**Danio rerio itgb1a – Integrin beta**

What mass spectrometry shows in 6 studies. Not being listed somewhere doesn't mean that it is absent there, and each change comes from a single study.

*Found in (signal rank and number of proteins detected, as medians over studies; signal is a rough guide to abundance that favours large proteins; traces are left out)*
gastrointestinal tract	#600 of 1700 (1 study)
atrium	#1200 of 5300 (1 study)
ventricle	#1300 of 5000 (1 study)
larval trunk	#1700 of 5700 (1 study)
endothelial cells	#1200 of 2000 (1 study)
liver	#2500 of 5200 (1 study)
PAC2 cells	#3000 of 6400 (1 study)

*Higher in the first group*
day 28 (late stationary phase) vs day 4 (early exponential phase) [zebrafish PAC2 embryonic cell line cultured cells]: 1.7x (n=3)